Title: TG 17:1_38:6

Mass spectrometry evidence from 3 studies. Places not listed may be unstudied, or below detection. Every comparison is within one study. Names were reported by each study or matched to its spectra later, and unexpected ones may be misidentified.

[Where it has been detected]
* blood plasma (Homo sapiens) [1 study]
* feces (Homo sapiens) [1 study]
* blood plasma (Mus musculus) [1 study]

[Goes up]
* long-chain triglyceride ketogenic diet vs control diet — plasma of mice bearing A375 human melanoma xenografts — 3.7x (n=11)
* LCT-MCT ketogenic diet vs control diet — plasma of mice bearing A375 human melanoma xenografts — 3.8x (n=10)
* long-chain triglyceride ketogenic diet vs control diet — plasma of mice bearing WM3000 human melanoma xenografts — 5.5x (n=12)
* LCT-MCT ketogenic diet vs control diet — plasma of mice bearing WM3000 human melanoma xenografts — 6x (n=12); this study has 4 more such comparisons